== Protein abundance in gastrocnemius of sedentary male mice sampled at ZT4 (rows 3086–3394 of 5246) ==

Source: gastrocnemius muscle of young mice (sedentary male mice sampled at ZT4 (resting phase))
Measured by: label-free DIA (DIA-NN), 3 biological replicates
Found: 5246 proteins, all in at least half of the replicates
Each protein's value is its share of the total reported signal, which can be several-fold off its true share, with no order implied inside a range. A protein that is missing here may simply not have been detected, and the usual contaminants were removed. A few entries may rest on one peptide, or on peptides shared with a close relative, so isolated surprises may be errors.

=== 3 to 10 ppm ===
gene	protein name
Abcc1	Multidrug resistance-associated protein 1
Abcd2	ATP-binding cassette sub-family D member 2
Acss2	Acetyl-coenzyme A synthetase, cytoplasmic
Acss3	Acyl-CoA synthetase short-chain family member 3, mitochondrial
Agfg1	Arf-GAP domain and FG repeat-containing protein 1
Aig1	Androgen-induced gene 1 protein
Ak6	Adenylate kinase isoenzyme 6
Aldh3a2	Aldehyde dehydrogenase family 3 member A2
Aldh9a1	4-trimethylaminobutyraldehyde dehydrogenase
Alg1	Chitobiosyldiphosphodolichol beta-mannosyltransferase
Alg11	GDP-Man:Man(3)GlcNAc(2)-PP-Dol alpha-1,2-mannosyltransferase
Alg3	Dol-P-Man:Man(5)GlcNAc(2)-PP-Dol alpha-1,3-mannosyltransferase
Alg5	Dolichyl-phosphate beta-glucosyltransferase
Amy1	Alpha-amylase 1
Aplp2	Amyloid beta precursor like protein 2
Arfgap1	ADP-ribosylation factor GTPase-activating protein 1
Arhgap1	Rho GTPase-activating protein 1
Arhgap10	Rho GTPase-activating protein 10
Arhgef10l	Rho guanine nucleotide exchange factor 10-like protein
Arhgef7	Rho guanine nucleotide exchange factor 7
Arl2	ADP-ribosylation factor-like protein 2
Asb10	Ankyrin repeat and SOCS box protein 10
Asb14	Ankyrin repeat and SOCS box-containing 14
Asb5	Ankyrin repeat and SOCs box-containing 5
Atg4a	Cysteine protease ATG4A
Atg4b	Cysteine protease
Atp2b2	Plasma membrane calcium-transporting ATPase 2
Atp6v1d	V-type proton ATPase subunit D
Atpaf2	ATP synthase mitochondrial F1 complex assembly factor 2
Azgp1	Zinc-alpha-2-glycoprotein
BC023105	cDNA sequence BC023105
Brca2	Breast cancer type 2 susceptibility protein homolog
C4b	Complement C4-B
C8g	Complement component C8 gamma chain
Cab39l	Calcium-binding protein 39-like
Carhsp1	Calcium-regulated heat stable protein 1
Cbfb	Core-binding factor subunit beta
Cbx5	Chromobox protein homolog 5
Ccdc51	Mitochondrial potassium channel
Ccpg1	Cell cycle progression 1
Cd2ap	CD2-associated protein
Cd59a	CD59A glycoprotein
Cd5l	CD5 antigen-like
Cd99l2	CD99 antigen-like protein 2
Cdc42ep4	Cdc42 effector protein 4
Cemip2	Cell surface hyaluronidase
Cfhr4	EG214403 protein
Ciao3	Cytosolic iron-sulfur assembly component 3
Cilp2	Cartilage intermediate layer protein 2
Clns1a	Methylosome subunit pICln
Cma1	Chymase
Cnn2	Calponin-2
Cnn3	Calponin-3
Cnot1	CCR4-NOT transcription complex subunit 1
Cog6	Conserved oligomeric Golgi complex subunit 6
Cog7	Conserved oligomeric Golgi complex subunit 7
Commd3	COMM domain-containing protein 3
Coro1a	Coronin-1A
Cotl1	Coactosin-like protein
Cox7a2l	Cytochrome c oxidase subunit 7A2-like, mitochondrial
Cpa3	Mast cell carboxypeptidase A
Cpt1a	Carnitine O-palmitoyltransferase 1, liver isoform
Cr2	Complement component receptor 1-like protein
Crbn	Protein cereblon
Csf1r	Macrophage colony-stimulating factor 1 receptor
Csnk1g2	Casein kinase I isoform gamma-2
Cspg4	Chondroitin sulfate proteoglycan 4
Ctnnb1	Catenin beta-1
Ctnnd1	Catenin delta-1
Ctsc	Dipeptidyl peptidase 1
Cyp2d22	Cytochrome P450
Dcaf7	DDB1- and CUL4-associated factor 7
Dcxr	L-xylulose reductase
Ddx42	ATP-dependent RNA helicase DDX42
Dek	Protein DEK
Dpagt1	UDP-N-acetylglucosamine--dolichyl-phosphate N-acetylglucosaminephosphotransferase
Dpm1	Dolichol-phosphate mannosyltransferase subunit 1
Drap1	Dr1-associated corepressor
Dtymk	Thymidylate kinase
Ears2	Nondiscriminating glutamyl-tRNA synthetase EARS2, mitochondrial
Echdc3	Enoyl-CoA hydratase domain-containing protein 3, mitochondrial
Ecsit	Evolutionarily conserved signaling intermediate in Toll pathway, mitochondrial
Eef2k	Eukaryotic elongation factor 2 kinase
Efhd2	EF hand domain containing 2
Ei24	Etoposide-induced protein 2.4
Eif2d	Eukaryotic translation initiation factor 2D
Elac2	Zinc phosphodiesterase ELAC protein 2
Emc10	ER membrane protein complex subunit 10
Emc6	ER membrane protein complex subunit 6
env	Envelope polyprotein
Erbin	Erbin
Ermp1	Endoplasmic reticulum metallopeptidase 1
Exoc4	Exocyst complex component 4
Faf2	FAS-associated factor 2
Fam234a	Protein FAM234A
Fau	Ubiquitin-like FUBI-ribosomal protein eS30 fusion protein
Fbln2	Fibulin-2
Fcgbpl1	Mucin-2
Fdx2	Ferredoxin-2, mitochondrial
Fkbp2	Peptidyl-prolyl cis-trans isomerase FKBP2
Fmc1	Protein FMC1 homolog
Fto	Alpha-ketoglutarate-dependent dioxygenase FTO
Fxr2	FMR1 autosomal homolog 2
G6pdx	Glucose-6-phosphate 1-dehydrogenase X
Gatb	Glutamyl-tRNA(Gln) amidotransferase subunit B, mitochondrial
Gatc	Glutamyl-tRNA(Gln) amidotransferase subunit C, mitochondrial
Gbp7	Guanylate-binding protein 7
Ggps1	Geranylgeranyl pyrophosphate synthase
Gm14151	non-specific serine/threonine protein kinase
Gmppa	Mannose-1-phosphate guanylyltransferase regulatory subunit alpha
Gnl1	Guanine nucleotide-binding protein-like 1
Gpn3	GPN-loop GTPase 3
Gpx7	Glutathione peroxidase 7
Gstt3	Glutathione S-transferase theta-3
Gtf2i	General transcription factor II-I
Gucy1b1	Guanylate cyclase soluble subunit beta-1
H2-K1	H-2 class I histocompatibility antigen, K-B alpha chain
Hdac2	Histone deacetylase 2
Hdgfl2	Hepatoma-derived growth factor-related protein 2
Hexa	Beta-hexosaminidase subunit alpha
Higd2a	HIG1 domain family member 2A
Hmcn2	Hemicentin-2
Hmox1	Heme oxygenase 1
Hnrnpul1	Heterogeneous nuclear ribonucleoprotein U-like protein 1
Hprt1	Hypoxanthine-guanine phosphoribosyltransferase
Hsd17b11	Estradiol 17-beta-dehydrogenase 11
Hspa12a	Heat shock 70 kDa protein 12A
Ilf3	Interleukin enhancer-binding factor 3
Ilvbl	2-hydroxyacyl-CoA lyase 2
Impa2	Inositol monophosphatase 2
Ipo9	Importin-9
Itih4	Inter alpha-trypsin inhibitor, heavy chain 4
Jpt1	Jupiter microtubule associated homolog 1
Kank2	KN motif and ankyrin repeat domain-containing protein 2
Kcmf1	E3 ubiquitin-protein ligase KCMF1
Kras	small monomeric GTPase
Ksr1	Kinase suppressor of ras 1
Lama5	Laminin subunit alpha-5
Lcp1	Plastin-2
Lgmn	Legumain
Lias	Lipoyl synthase, mitochondrial
Lman2l	Lectin, mannose-binding 2-like
Lmod2	Leiomodin-2
Lsm2	U6 snRNA-associated Sm-like protein LSm2
Lysmd1	LysM and putative peptidoglycan-binding domain-containing protein 1
Magoh/Magohb	Protein mago nashi homolog
Map6	Microtubule-associated protein 6
Marcks	Myristoylated alanine-rich C-kinase substrate
Mars2	Methionine--tRNA ligase, mitochondrial
Mast2	Microtubule-associated serine/threonine-protein kinase 2
Metap1d	Methionine aminopeptidase 1D, mitochondrial
Mettl5	rRNA N(6)-adenosine-methyltransferase METTL5
Micall1	MICAL-like protein 1
Micu3	Calcium uptake protein 3, mitochondrial
Mindy1	Ubiquitin carboxyl-terminal hydrolase MINDY-1
Mmaa	Methylmalonic aciduria type A homolog, mitochondrial
Mon2	Protein MON2 homolog
Mrpl13	Large ribosomal subunit protein uL13m
Mrpl18	Large ribosomal subunit protein uL18m
Mrpl19	Large ribosomal subunit protein bL19m
Mrpl22	Large ribosomal subunit protein uL22m
Mrpl24	Large ribosomal subunit protein uL24m
Mrpl38	Large ribosomal subunit protein mL38
Mrpl43	Large ribosomal subunit protein mL43
Mrpl46	Large ribosomal subunit protein mL46
Mrpl47	Large ribosomal subunit protein uL29m
Mrpl51	Large ribosomal subunit protein mL51
Mrps11	Small ribosomal subunit protein uS11m
Mrps15	Small ribosomal subunit protein uS15m
Mrps18a	Large ribosomal subunit protein mL66
Mrps25	Small ribosomal subunit protein mS25
Mrps31	Small ribosomal subunit protein mS31
Mterf2	Transcription termination factor 2, mitochondrial
Mtor	Serine/threonine-protein kinase mTOR
Mtr	Methionine synthase
Mup1	Major urinary protein 1
Myh10	Myosin-10
Mylk4	Myosin light chain kinase family, member 4
Nbas	Neuroblastoma amplified sequence
Ndufaf7	Protein arginine methyltransferase NDUFAF7, mitochondrial
Necap1	Adaptin ear-binding coat-associated protein 1
Nfatc1	Nuclear factor of activated T cells, cytoplasmic, calcineurin dependent 1
Nfib	Nuclear factor 1 B-type
Nfix	Nuclear factor 1 X-type
Niban2	Protein Niban 2
Nit1	Deaminated glutathione amidase
Nmrk2	Nicotinamide riboside kinase 2
Nop58	Nucleolar protein 58
Npc1	NPC intracellular cholesterol transporter 1
Npl	N-acetylneuraminate lyase
Nt5c3b	7-methylguanosine phosphate-specific 5'-nucleotidase
Nub1	NEDD8 ultimate buster 1
Nudt13	NAD(P)H pyrophosphatase NUDT13, mitochondrial
Nudt19	Acyl-coenzyme A diphosphatase NUDT19
Nudt6	Nucleoside diphosphate-linked moiety X motif 6
Oma1	Metalloendopeptidase OMA1, mitochondrial
Orai1	Calcium release-activated calcium channel protein 1
Otud4	OTU domain-containing protein 4
Oxa1l	Mitochondrial inner membrane protein OXA1L
P33monox	Putative monooxygenase p33MONOX
Pabpn1	Polyadenylate-binding protein 2
Pald1	Paladin
Pate4	Prostate and testis expressed protein 4
Pde12	2',5'-phosphodiesterase 12
Pde6d	Retinal rod rhodopsin-sensitive cGMP 3',5'-cyclic phosphodiesterase subunit delta
Pds5b	Sister chromatid cohesion protein PDS5 homolog B
Pex11b	Peroxisomal membrane protein 11B
Pex14	Peroxisomal membrane protein PEX14
Pex39	Peroxisomal biogenesis factor 39
Pex7	Peroxisomal targeting signal 2 receptor
Pfkl	ATP-dependent 6-phosphofructokinase, liver type
Phyhd1	Phytanoyl-CoA dioxygenase domain-containing protein 1
Pik3c3	Phosphatidylinositol 3-kinase catalytic subunit type 3
Pir	Pirin
Pkn2	Serine/threonine-protein kinase N2
Pla2g12a	Group XIIA secretory phospholipase A2
Pla2g4e	Cytosolic phospholipase A2 epsilon
Plekhf1	Pleckstrin homology domain-containing family F member 1
Plp1	Myelin proteolipid protein
Plpp3	Phospholipid phosphatase 3
Polr2m	Polymerase (RNA) II (DNA directed) polypeptide M
Ppie	Peptidyl-prolyl cis-trans isomerase E
Ppox	Protoporphyrinogen oxidase
Ppp1r12a	Protein phosphatase 1 regulatory subunit 12A
Ppt1	Palmitoyl-protein thioesterase 1
Prkaa1	5'-AMP-activated protein kinase catalytic subunit alpha-1
Psmb8	Proteasome subunit beta type-8
Psmd10	26S proteasome non-ATPase regulatory subunit 10
Ptbp2	Polypyrimidine tract-binding protein 2
Pwp1	Periodic tryptophan protein 1 homolog
Pxmp2	Peroxisomal membrane protein 2
Pygl	Glycogen phosphorylase, liver form
Q9D8L4	Ig-like domain-containing protein
Rab3c	Ras-related protein Rab-3C
Rabac1	Prenylated Rab acceptor protein 1
Raf1	RAF proto-oncogene serine/threonine-protein kinase
Rap2c	Ras-related protein Rap-2c
Rasa1	Ras GTPase-activating protein 1
Rbm14	RNA-binding protein 14
Rbmxl1	RNA binding motif protein, X-linked-like-1
Rida	2-iminobutanoate/2-iminopropanoate deaminase
Rilp	Rab-interacting lysosomal protein
Rilpl1	RILP-like protein 1
Rpa2	Replication protein A 32 kDa subunit
Rpl22l1	Ribosomal protein eL22-like 1
Rrm1	Ribonucleoside-diphosphate reductase large subunit
Rwdd1	RWD domain-containing protein 1
Sae1	SUMO-activating enzyme subunit 1
Sap18b	Histone deacetylase complex subunit SAP18
Scamp3	Secretory carrier-associated membrane protein 3
Scn1b	Sodium channel regulatory subunit beta-1
Sdcbp	Syntenin-1
Sdhaf3	Succinate dehydrogenase assembly factor 3, mitochondrial
Sec23ip	SEC23-interacting protein
Sec31b	Protein transport protein Sec31B
Septin4	Septin-4
Serpina3n	Serine (or cysteine) peptidase inhibitor, clade A, member 3N
Serpinb6b	NK13
Sf3a3	Splicing factor 3A subunit 3
Sf3b1	Splicing factor 3B subunit 1
Sf3b6	Splicing factor 3B subunit 6
Sh2b1	SH2B adapter protein 1
Shisa4	Protein shisa-4
Slc25a1	Tricarboxylate transport protein, mitochondrial
Slc25a19	Mitochondrial thiamine pyrophosphate carrier
Slc25a24	Mitochondrial adenyl nucleotide antiporter SLC25A24
Slc25a51	Mitochondrial nicotinamide adenine dinucleotide transporter SLC25A51
Smap2	Stromal membrane-associated protein 2
Snrpc	U1 small nuclear ribonucleoprotein C
Spast	Spastin
Spcs3	Signal peptidase complex subunit 3
Stk38l	Serine/threonine-protein kinase 38-like
Strn	Striatin
Sts	Steryl-sulfatase
Stx8	Syntaxin-8
Tango2	Transport and Golgi organization 2 homolog
Tbcd	Tubulin-specific chaperone D
Tcea1	Transcription elongation factor A protein 1
Tcof1	Treacle protein
Tfeb	Transcription factor EB
Tha1	L-threonine aldolase
Thoc7	THO complex subunit 7 homolog
Thumpd1	THUMP domain-containing protein 1
Timm17a	Mitochondrial import inner membrane translocase subunit Tim17-A
Tinagl1	Tubulointerstitial nephritis antigen-like
Tm9sf2	Transmembrane 9 superfamily member 2
Tmem126b	Complex I assembly factor TMEM126B, mitochondrial
Tmem19	Transmembrane protein 19
Tmem41b	Transmembrane protein 41B
Tmlhe	Trimethyllysine dioxygenase, mitochondrial
Tmod3	Tropomodulin-3
Tnpo2	Transportin-2
Tor1aip2	Torsin-1A-interacting protein 2
Trappc11	Trafficking protein particle complex subunit 11
Triap1	TP53-regulated inhibitor of apoptosis 1
Trim55	Tripartite motif-containing 55
Trmu	Mitochondrial tRNA-specific 2-thiouridylase 1
Ttc1	Tetratricopeptide repeat protein 1
Ttr	Transthyretin
Tuba3a	Tubulin alpha-3 chain
Ube2f	NEDD8-conjugating enzyme UBE2F
Ube2o	(E3-independent) E2 ubiquitin-conjugating enzyme UBE2O
Vac14	Protein VAC14 homolog
Vamp8	Vesicle-associated membrane protein 8
Vps45	Vacuolar protein sorting-associated protein 45
Vtn	Vitronectin
Wdr37	WD repeat-containing protein 37
Wdr45b	WD repeat domain phosphoinositide-interacting protein 3
Xrcc6	X-ray repair cross-complementing protein 6